# Helicobacter pylori Probable L-asparaginase (ansA)

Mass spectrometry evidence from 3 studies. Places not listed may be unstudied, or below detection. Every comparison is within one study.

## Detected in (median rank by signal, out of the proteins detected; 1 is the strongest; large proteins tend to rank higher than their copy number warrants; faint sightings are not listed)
  cultured cells	#290 of 1900 (2 studies, 200 to 380)

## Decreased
  shaving supernatant of live Helicobacter pylori strain J99 cells | trypsin shaving vs no trypsin, 20 min, unfixed cells | 2x (n=4)
  shaving supernatant of live Helicobacter pylori strain J99 cells | trypsin shaving vs no trypsin, 30 min, unfixed cells | 1.9x (n=4)